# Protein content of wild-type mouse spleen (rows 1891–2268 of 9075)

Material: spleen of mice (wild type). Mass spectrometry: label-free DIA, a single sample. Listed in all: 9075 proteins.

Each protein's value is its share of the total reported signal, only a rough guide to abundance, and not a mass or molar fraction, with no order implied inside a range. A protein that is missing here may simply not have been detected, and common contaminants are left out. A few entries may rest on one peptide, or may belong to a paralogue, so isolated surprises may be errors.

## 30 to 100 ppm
symbol	protein_name
Abcb7	Iron-sulfur clusters transporter ABCB7, mitochondrial
Abcc3	ATP-binding cassette sub-family C member 3
Acad9	Complex I assembly factor ACAD9, mitochondrial
Acot1	Acyl-coenzyme A thioesterase 1
Acot9	Acyl-coenzyme A thioesterase 9, mitochondrial
Acp2	Lysosomal acid phosphatase
Actbl2	Beta-actin-like protein 2
Adissp	Adipose-secreted signaling protein
Adprh	ADP-ribosylhydrolase ARH1
Agfg2	Arf-GAP domain and FG repeat-containing protein 2
Aif1	Allograft inflammatory factor 1
Aip	AH receptor-interacting protein
Akap8	A-kinase anchor protein 8
Akr1e2	1,5-anhydro-D-fructose reductase
Aldh3a1	Aldehyde dehydrogenase, dimeric NADP-preferring
Ampd3	AMP deaminase 3
Anapc1	Anaphase-promoting complex subunit 1
Ap3b1	AP-3 complex subunit beta-1
Ap3d1	AP-3 complex subunit delta-1
Apobec3	DNA dC->dU-editing enzyme APOBEC-3
Arf2	ADP-ribosylation factor 2
Arfgap2	ADP-ribosylation factor GTPase-activating protein 2
Arfgef1	Brefeldin A-inhibited guanine nucleotide-exchange protein 1
Arfrp1	ADP-ribosylation factor-related protein 1
Arhgef2	Rho guanine nucleotide exchange factor 2
Arhgef6	Rho guanine nucleotide exchange factor 6
Arl3	ADP-ribosylation factor-like protein 3
Arpp19	cAMP-regulated phosphoprotein 19
Atg3	Ubiquitin-like-conjugating enzyme ATG3
Atp2b4	Plasma membrane calcium-transporting ATPase 4
Atp5f1e	ATP synthase F(1) complex subunit epsilon, mitochondrial
Atp5mg	ATP synthase F(0) complex subunit g, mitochondrial
Atp5pf	ATP synthase peripheral stalk subunit F6, mitochondrial
Atp6v0c	V-type proton ATPase 16 kDa proteolipid subunit c
Bacc1	BPTF-associated chromatin complex component 1
Banp	Protein BANP
Baz1b	Tyrosine-protein kinase BAZ1B
Bclaf1	Bcl-2-associated transcription factor 1
Bgn	Biglycan
Bop1	Ribosome biogenesis protein BOP1
Bpgm	Bisphosphoglycerate mutase
Bpnt1	3'(2'),5'-bisphosphate nucleotidase 1
Brcc3	Lys-63-specific deubiquitinase BRCC36
C1orf198	Uncharacterized protein C1orf198 homolog
Camk2d	Calcium/calmodulin-dependent protein kinase type II subunit delta
Cavin1	Caveolae-associated protein 1
Cavin2	Caveolae-associated protein 2
Cbr3	Carbonyl reductase [NADPH] 3
Ccar2	Cell cycle and apoptosis regulator protein 2
Ccs	Copper chaperone for superoxide dismutase
Cd2ap	CD2-associated protein
Cdc123	Translation initiation factor eIF2 assembly protein
Cdca8	Borealin
Cdk4	Cyclin-dependent kinase 4
Cep78	Centrosomal protein of 78 kDa
Ckap4	Cytoskeleton-associated protein 4
Ckmt2	Creatine kinase S-type, mitochondrial
Clasp1	CLIP-associating protein 1
Clca3a1	Calcium-activated chloride channel regulator 3A-1
Clptm1	Putative lipid scramblase CLPTM1
Cnot1	CCR4-NOT transcription complex subunit 1
Cnot9	CCR4-NOT transcription complex subunit 9
Cnpy4	Protein canopy homolog 4
Commd3	COMM domain-containing protein 3
Copg2	Coatomer subunit gamma-2
Cops5	COP9 signalosome complex subunit 5
Cox7c	Cytochrome c oxidase subunit 7C, mitochondrial
Cpsf1	Cleavage and polyadenylation specificity factor subunit 1
Cpt1a	Carnitine O-palmitoyltransferase 1, liver isoform
Csnk2a2	Casein kinase II subunit alpha'
Cst3	Cystatin-C
Ctps1	CTP synthase 1
Ctr9	RNA polymerase-associated protein CTR9 homolog
Ctsb	Cathepsin B
Ctsh	Pro-cathepsin H
Cul5	Cullin-5
Cyba	Cytochrome b-245 light chain
Cybb	NADPH oxidase 2
Cyfip2	Cytoplasmic FMR1-interacting protein 2
Czib	CXXC motif containing zinc binding protein
Dap3	Small ribosomal subunit protein mS29
Ddah2	Putative hydrolase DDAH2
Ddx27	Probable ATP-dependent RNA helicase DDX27
Ddx47	Probable ATP-dependent RNA helicase DDX47
Decr1	2,4-dienoyl-CoA reductase [(3E)-enoyl-CoA-producing], mitochondrial
Dgka	Diacylglycerol kinase alpha
Dlg1	Disks large homolog 1
Dmgdh	Dimethylglycine dehydrogenase, mitochondrial
Dnaja4	DnaJ homolog subfamily A member 4
Dnajb6	DnaJ homolog subfamily B member 6
Dnajc7	DnaJ homolog subfamily C member 7
Dph7	Diphthine methyltransferase
Drg1	Developmentally-regulated GTP-binding protein 1
Dync1li1	Cytoplasmic dynein 1 light intermediate chain 1
Ebna1bp2	Probable rRNA-processing protein EBP2
Eif2ak1	Eukaryotic translation initiation factor 2-alpha kinase 1
Eif2ak2	Interferon-induced, double-stranded RNA-activated protein kinase
Eif2b1	Translation initiation factor eIF2B subunit alpha
Eif2b2	Translation initiation factor eIF2B subunit beta
Eif4g3	Eukaryotic translation initiation factor 4 gamma 3
Emc1	ER membrane protein complex subunit 1
Emd	Emerin
Emg1	Ribosomal RNA small subunit methyltransferase NEP1
Enoph1	Enolase-phosphatase E1
Ephx1	Epoxide hydrolase 1
Eps8l1	Epidermal growth factor receptor kinase substrate 8-like protein 1
Erbin	Erbin
Erlin2	Erlin-2
Esyt2	Extended synaptotagmin-2
Exosc4	Exosome complex component RRP41
Faf1	FAS-associated factor 1
Fahd1	Oxaloacetate tautomerase FAHD1, mitochondrial
Fam98b	Protein FAM98B
Far1	Fatty acyl-CoA reductase 1
Fdps	Farnesyl pyrophosphate synthase
Fkbp2	Peptidyl-prolyl cis-trans isomerase FKBP2
Fnbp1	Formin-binding protein 1
Ftsj3	pre-rRNA 2'-O-ribose RNA methyltransferase FTSJ3
Fxr2	RNA-binding protein FXR2
G3bp2	Ras GTPase-activating protein-binding protein 2
Gar1	H/ACA ribonucleoprotein complex subunit 1
Gatad2a	Transcriptional repressor p66 alpha
Gbp6	Guanylate-binding protein 6
Gc	Vitamin D-binding protein
Gcc1	GRIP and coiled-coil domain-containing protein 1
Get4	Golgi to ER traffic protein 4 homolog
Ghitm	Growth hormone-inducible transmembrane protein
Glb1	Beta-galactosidase
Glyr1	Cytokine-like nuclear factor N-PAC
Gmeb1	Glucocorticoid modulatory element-binding protein 1
Gmppb	Mannose-1-phosphate guanylyltransferase catalytic subunit beta
Gnb5	Guanine nucleotide-binding protein subunit beta-5
Gnl3l	Guanine nucleotide-binding protein-like 3-like protein
Gp1ba	Platelet glycoprotein Ib alpha chain
Gpalpp1	GPALPP motifs-containing protein 1
Gpd2	Glycerol-3-phosphate dehydrogenase, mitochondrial
Gspt2	Eukaryotic peptide chain release factor GTP-binding subunit ERF3B
Gstm3	Glutathione S-transferase Mu 3
Gtf2b	Transcription initiation factor IIB
Gvin1	Interferon-induced very large GTPase 1
Gypc	Glycophorin-C
Hbb-y	Hemoglobin subunit epsilon-Y2
Hdac5	Histone deacetylase 5
Hdlbp	Vigilin
Hebp1	Heme-binding protein 1
Hexim1	Protein HEXIM1
Hip1	Huntingtin-interacting protein 1
Hlcs	Biotin--protein ligase
Hmgcl	Hydroxymethylglutaryl-CoA lyase, mitochondrial
Hnrnpll	Heterogeneous nuclear ribonucleoprotein L-like
Hp	Haptoglobin
Htatip2	Protein HTATIP2
Hypk	Huntingtin-interacting protein K
Idh3g	Isocitrate dehydrogenase [NAD] subunit gamma 1, mitochondrial
Ifi211	Interferon-activable protein 211
Ifih1	Interferon-induced helicase C domain-containing protein 1
Ighg1	Ig gamma-1 chain C region secreted form
Ikzf1	DNA-binding protein Ikaros
Ilkap	Integrin-linked kinase-associated serine/threonine phosphatase 2C
Ing3	Inhibitor of growth protein 3
Ints1	Integrator complex subunit 1
Ipo11	Importin-11
Ipo4	Importin-4
Ipo9	Importin-9
Isy1	Pre-mRNA-splicing factor ISY1 homolog
Itga1	Integrin alpha-1
Josd2	Josephin-2
Kif2a	Kinesin-like protein KIF2A
Kpna2	Importin subunit alpha-1
Lamtor4	Ragulator complex protein LAMTOR4
Lipa	Lysosomal acid lipase/cholesteryl ester hydrolase
Lix1l	LIX1-like protein
Lnpep	Leucyl-cystinyl aminopeptidase
Lpp	Lipoma-preferred partner homolog
Lrch4	Leucine-rich repeat and calponin homology domain-containing protein 4
Lrrc40	Leucine-rich repeat-containing protein 40
Lsm12	Protein LSM12
Lum	Lumican
Ly6a	Lymphocyte antigen 6A-2/6E-1
Macf1	Microtubule-actin cross-linking factor 1, isoforms 1/2/3/4
Man2b1	Lysosomal alpha-mannosidase
Map2k1	Dual specificity mitogen-activated protein kinase kinase 1
Mapk14	Mitogen-activated protein kinase 14
Mb	Myoglobin
Mcoln3	Mucolipin-3
Mettl1	tRNA (guanine-N(7)-)-methyltransferase
Mob1b	MOB kinase activator 1B
Mob4	MOB-like protein phocein
Mpdu1	Mannose-P-dolichol utilization defect 1 protein
Mpp2	MAGUK p55 subfamily member 2
Mre11	Double-strand break repair protein MRE11
Mrpl18	Large ribosomal subunit protein uL18m
Mrps21	Small ribosomal subunit protein bS21m
Mrps27	Small ribosomal subunit protein mS27
Mrps34	Small ribosomal subunit protein mS34
mt-Co3	Cytochrome c oxidase subunit 3
Mtx2	Metaxin-2
Mug1	Murinoglobulin-1
Mvp	Major vault protein
Mydgf	Myeloid-derived growth factor
Naa25	N-alpha-acetyltransferase 25, NatB auxiliary subunit
Napg	Gamma-soluble NSF attachment protein
Nceh1	Neutral cholesterol ester hydrolase 1
Ncf1	Neutrophil cytosol factor 1
Ncf2	Neutrophil cytosol factor 2
Nck1	SH2/SH3 adapter protein Nck1
Ncstn	Nicastrin
Ndrg1	Protein NDRG1
Ndufa12	NADH dehydrogenase [ubiquinone] 1 alpha subcomplex subunit 12
Ndufa7	NADH dehydrogenase [ubiquinone] 1 alpha subcomplex subunit 7
Ndufa9	NADH dehydrogenase [ubiquinone] 1 alpha subcomplex subunit 9, mitochondrial
Ndufb8	NADH dehydrogenase [ubiquinone] 1 beta subcomplex subunit 8, mitochondrial
Ndufb9	NADH dehydrogenase [ubiquinone] 1 beta subcomplex subunit 9
Nelfcd	Negative elongation factor D
Nfs1	Cysteine desulfurase
Nfyc	Nuclear transcription factor Y subunit gamma
Nip7	60S ribosome subunit biogenesis protein NIP7 homolog
Nipsnap3b	Protein NipSnap homolog 3B
Nnt	NAD(P) transhydrogenase, mitochondrial
Noc4l	Nucleolar complex protein 4 homolog
Nosip	Nitric oxide synthase-interacting protein
Nqo1	NAD(P)H dehydrogenase [quinone] 1
Nrdc	Nardilysin
Nudt16l1	Tudor-interacting repair regulator protein
Nup107	Nuclear pore complex protein Nup107
Nup43	Nucleoporin Nup43
Nup62	Nuclear pore glycoprotein p62
Nup85	Nuclear pore complex protein Nup85
Nup98	Nuclear pore complex protein Nup98-Nup96
Nusap1	Nucleolar and spindle-associated protein 1
Nxf1	Nuclear RNA export factor 1
Oard1	ADP-ribose glycohydrolase OARD1
Oas1a	2'-5'-oligoadenylate synthase 1A
Oas3	2'-5'-oligoadenylate synthase 3
Osbpl8	Oxysterol-binding protein-related protein 8
Pafah1b1	Platelet-activating factor acetylhydrolase IB subunit beta
Papola	Poly(A) polymerase alpha
Pcbd2	Pterin-4-alpha-carbinolamine dehydratase 2
Pcgf6	Polycomb group RING finger protein 6
Pdcl3	Phosducin-like protein 3
Pdlim7	PDZ and LIM domain protein 7
Pds5b	Sister chromatid cohesion protein PDS5 homolog B
Pelp1	Proline-, glutamic acid- and leucine-rich protein 1
Pgp	Glycerol-3-phosphate phosphatase
Phax	Phosphorylated adapter RNA export protein
Phf5a	PHD finger-like domain-containing protein 5A
Phpt1	14 kDa phosphohistidine phosphatase
Pla2g4c	Cytosolic phospholipase A2 gamma
Pnn	Pinin
Pola1	DNA polymerase alpha catalytic subunit
Pola2	DNA polymerase alpha subunit B
Pold1	DNA polymerase delta catalytic subunit
Polr1c	DNA-directed RNA polymerases I and III subunit RPAC1
Polr2b	DNA-directed RNA polymerase II subunit RPB2
Polr2l	DNA-directed RNA polymerases I, II, and III subunit RPABC5
Pomgnt2	Protein O-linked-mannose beta-1,4-N-acetylglucosaminyltransferase 2
Pomp	Proteasome maturation protein
Por	NADPH--cytochrome P450 reductase
Ppa2	Inorganic pyrophosphatase 2, mitochondrial
Ppie	Peptidyl-prolyl cis-trans isomerase E
Ppih	Peptidyl-prolyl cis-trans isomerase H
Ppil2	RING-type E3 ubiquitin-protein ligase PPIL2
Ppme1	Protein phosphatase methylesterase 1
Ppp1r12a	Protein phosphatase 1 regulatory subunit 12A
Ppp1r21	Protein phosphatase 1 regulatory subunit 21
Ppp2r1b	Serine/threonine-protein phosphatase 2A 65 kDa regulatory subunit A beta isoform
Ppp2r2a	Serine/threonine-protein phosphatase 2A 55 kDa regulatory subunit B alpha isoform
Ppwd1	Peptidylprolyl isomerase domain and WD repeat-containing protein 1
Prelp	Prolargin
Prkaa1	5'-AMP-activated protein kinase catalytic subunit alpha-1
Prkcb	Protein kinase C beta type
Prkcd	Protein kinase C delta type
Prpf38b	Pre-mRNA-splicing factor 38B
Prpf4	U4/U6 small nuclear ribonucleoprotein Prp4
Psip1	PC4 and SFRS1-interacting protein
Ptbp3	Polypyrimidine tract-binding protein 3
Ptcd3	Small ribosomal subunit protein mS39
Ptpn11	Tyrosine-protein phosphatase non-receptor type 11
Pwp2	Periodic tryptophan protein 2 homolog
Pygl	Glycogen phosphorylase, liver form
Qdpr	Dihydropteridine reductase
Rab27a	Ras-related protein Rab-27A
Rab3il1	Guanine nucleotide exchange factor for Rab-3A
Rbm10	RNA-binding protein 10
Rbm12	RNA-binding protein 12
Rcor1	REST corepressor 1
Rer1	Protein RER1
Rfc2	Replication factor C subunit 2
Rhot2	Mitochondrial Rho GTPase 2
Rnaset2a/Rnaset2b	Ribonuclease T2-A
Rnf168	E3 ubiquitin-protein ligase RNF168
Rnf40	E3 ubiquitin-protein ligase BRE1B
Rock1	Rho-associated protein kinase 1
Rock2	Rho-associated protein kinase 2
Rpp30	Ribonuclease P protein subunit p30
Rps6ka3	Ribosomal protein S6 kinase alpha-3
Ryr2	Ryanodine receptor 2
Sash3	SAM and SH3 domain-containing protein 3
Scamp2	Secretory carrier-associated membrane protein 2
Scamp4	Secretory carrier-associated membrane protein 4
Sec14l2	SEC14-like protein 2
Sec24a	Protein transport protein Sec24A
Sec62	Translocation protein SEC62
Seh1l	Nucleoporin SEH1
Septin1	Septin-1
Serpina1a	Alpha-1-antitrypsin 1-1
Serpinc1	Antithrombin-III
Setd2	Histone-lysine N-methyltransferase SETD2
Sgpl1	Sphingosine-1-phosphate lyase 1
Sgta	Small glutamine-rich tetratricopeptide repeat-containing protein alpha
Sh3bp1	SH3 domain-binding protein 1
Slc15a4	Solute carrier family 15 member 4
Slc25a1	Tricarboxylate transport protein, mitochondrial
Slc6a9	Sodium- and chloride-dependent glycine transporter 1
Smap	Small acidic protein
Smarce1	SWI/SNF-related matrix-associated actin-dependent regulator of chromatin subfamily E member 1
Snrpb2	U2 small nuclear ribonucleoprotein B''
Snx9	Sorting nexin-9
Specc1	Cytospin-B
Sppl2a	Signal peptide peptidase-like 2A
St6gal1	Beta-galactoside alpha-2,6-sialyltransferase 1
Stard10	START domain-containing protein 10
Stim1	Stromal interaction molecule 1
Stk38	Serine/threonine-protein kinase 38
Stx16	Syntaxin-16
Stxbp2	Syntaxin-binding protein 2
Suox	Sulfite oxidase, mitochondrial
Supt5h	Transcription elongation factor SPT5
Supt6h	Transcription elongation factor SPT6
Syap1	Synapse-associated protein 1
Syf2	Pre-mRNA-splicing factor SYF2
Sympk	Symplekin
Tacc3	Transforming acidic coiled-coil-containing protein 3
Tango2	Transport and Golgi organization 2 homolog
Taok3	Serine/threonine-protein kinase TAO3
Tap1	Antigen peptide transporter 1
Tap2	Antigen peptide transporter 2
Tbcel	Tubulin-specific chaperone cofactor E-like protein
Telo2	Telomere length regulation protein TEL2 homolog
Tex10	Testis-expressed protein 10
Thoc1	THO complex subunit 1
Thoc3	THO complex subunit 3
Tmcc1	Transmembrane and coiled-coil domains protein 1
Tmod2	Tropomodulin-2
Tmx3	Protein disulfide-isomerase TMX3
Tnfaip8	Tumor necrosis factor alpha-induced protein 8
Tomm22	Mitochondrial import receptor subunit TOM22 homolog
Tor1aip1	Torsin-1A-interacting protein 1
Trex1	Three-prime repair exonuclease 1
Trmt2a	tRNA (uracil-5-)-methyltransferase homolog A
Tsfm	Elongation factor Ts, mitochondrial
Tsnax	Translin-associated protein X
Txn2	Thioredoxin, mitochondrial
Uap1l1	UDP-N-acetylhexosamine pyrophosphorylase-like protein 1
Ubac1	Ubiquitin-associated domain-containing protein 1
Ube2d2	Ubiquitin-conjugating enzyme E2 D2
Ube2o	(E3-independent) E2 ubiquitin-conjugating enzyme UBE2O
Ube3a	Ubiquitin-protein ligase E3A
Ubxn7	UBX domain-containing protein 7
Uso1	General vesicular transport factor p115
Usp39	Ubiquitin carboxyl-terminal hydrolase 39
Vac14	Protein VAC14 homolog
Vapa	Vesicle-associated membrane protein-associated protein A
Vps25	Vacuolar protein-sorting-associated protein 25
Vps26b	Vacuolar protein sorting-associated protein 26B
Wbp2	WW domain-binding protein 2
Wdfy4	WD repeat- and FYVE domain-containing protein 4
Wdr12	Ribosome biogenesis protein WDR12
Wdr18	WD repeat-containing protein 18
Wdr26	WD repeat-containing protein 26
Wdr5	WD repeat-containing protein 5
Xrcc5	X-ray repair cross-complementing protein 5
Ybx3	Y-box-binding protein 3
Yme1l1	ATP-dependent zinc metalloprotease YME1L1
Zbtb7a	Zinc finger and BTB domain-containing protein 7A
Zcchc8	Zinc finger CCHC domain-containing protein 8
Zmpste24	CAAX prenyl protease 1 homolog
Zw10	Centromere/kinetochore protein zw10 homolog